# GTF2I (General transcription factor IIi) in Sus scrofa

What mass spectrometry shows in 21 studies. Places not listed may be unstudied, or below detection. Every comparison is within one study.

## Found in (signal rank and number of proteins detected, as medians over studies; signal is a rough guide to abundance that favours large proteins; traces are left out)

- granulosa cells | rank 120 of 3700 (2 studies, 110 to 120)
- artery | rank 300 of 2100 (1 study)
- pancreatic ductal organoids | rank 1000 of 8300 (1 study)
- anterior pituitary cells | rank 1000 of 6400 (1 study)
- endometrium | rank 1200 of 5100 (1 study)
- pancreas | rank 1400 of 6500 (2 studies, 1100 to 1700)
- cecum | rank 1100 of 3500 (1 study)
- right atrium | rank 1400 of 5200 (1 study)
- lung lower lobe | rank 1100 of 3200 (1 study)
- right ventricle | rank 1400 of 5000 (1 study)
- lung | rank 1400 of 4200 (2 studies, 940 to 1800)
- liver | rank 1600 of 5600 (1 study)
- lung upper lobe | rank 1200 of 2900 (1 study)
- IPEC-J2 cells (Sus scrofa with Salmonella enterica) | rank 1000 of 2100 (1 study)
- airway leukocytes | rank 1100 of 2400 (1 study)
- left atrium | rank 1600 of 5200 (1 study)
- proximal colon | rank 1300 of 3500 (1 study)
- duodenum | rank 1300 of 3500 (1 study)
- IPEC-J2 cells | rank 1100 of 2000 (1 study)
- peripheral blood mononuclear cells | rank 1300 of 2800 (1 study)
- lung | rank 1700 of 4600 (1 study)
- ileum | rank 1500 of 3300 (1 study)
- left ventricle | rank 1800 of 5000 (1 study)
- kidney | rank 1600 of 3300 (1 study)
- cerebral cortex | rank 2000 of 4600 (1 study)
- caudate nucleus | rank 2400 of 5100 (1 study)
- pituitary gland | rank 2900 of 6400 (1 study)
- longissimus dorsi muscle | rank 3500 of 5100 (1 study)

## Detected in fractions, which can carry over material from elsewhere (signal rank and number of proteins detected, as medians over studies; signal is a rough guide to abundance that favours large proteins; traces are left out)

- artery, decellularized extracellular matrix | rank 390 of 2400 (1 study)

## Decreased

- 6 months vs 0 months old, large-body Lijiang pigs — longissimus dorsi muscle of large-body Lijiang pigs — 2x (n=3)
- 6 months vs 0 months old, small-body Lijiang pigs — longissimus dorsi muscle of small-body Lijiang pigs — 1.6x (n=3)